== Drosophila melanogaster smash (Isoform of Q0KIC3, Smallish, isoform O) ==

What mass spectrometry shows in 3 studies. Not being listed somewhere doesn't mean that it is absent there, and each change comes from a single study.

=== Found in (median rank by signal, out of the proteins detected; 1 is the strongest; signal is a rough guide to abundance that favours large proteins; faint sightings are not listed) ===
- head; #2300 of 3800 (1 study)
- prepupa; #4200 of 6900 (1 study)

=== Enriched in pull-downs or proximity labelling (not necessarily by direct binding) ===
- anti-GFP pull-downs from salivary glands of third instar Drosophila melanogaster larvae | MIM-Emerald pull-down vs yw control pull-down | 10x (n=4)